Drosophila melanogaster CG2200 (Probable alpha-aspartyl dipeptidase)

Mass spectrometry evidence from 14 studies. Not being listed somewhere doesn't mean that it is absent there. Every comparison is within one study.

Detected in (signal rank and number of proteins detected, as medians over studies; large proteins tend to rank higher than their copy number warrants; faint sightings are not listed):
preblastoderm embryo extract — rank 620 of 2500 (1 study)
S2R+ cells — rank 930 of 4200 (1 study)
testis — rank 1200 of 5700 (1 study)
midgut — rank 880 of 1900 (2 studies, 350 to 1400)
prepupa — rank 1900 of 6900 (1 study)
S2 cells (Drosophila melanogaster with Cricket paralysis virus) — rank 870 of 1400 (1 study)
whole body — rank 1700 of 4900 (2 studies, 1400 to 1900)
S2 cells — rank 920 of 1400 (1 study)
head — rank 2200 of 4600 (4 studies, 570 to 2500)

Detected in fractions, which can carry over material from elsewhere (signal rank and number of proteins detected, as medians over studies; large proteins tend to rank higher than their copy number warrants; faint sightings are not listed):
L2-4 cells, cytoplasm — rank 850 of 3300 (1 study)

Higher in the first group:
fat body of third instar Drosophila melanogaster larvae | POLγ exonuclease-deficient mtDNA mutator vs tamas wild-type control | 2.9-fold (n=4)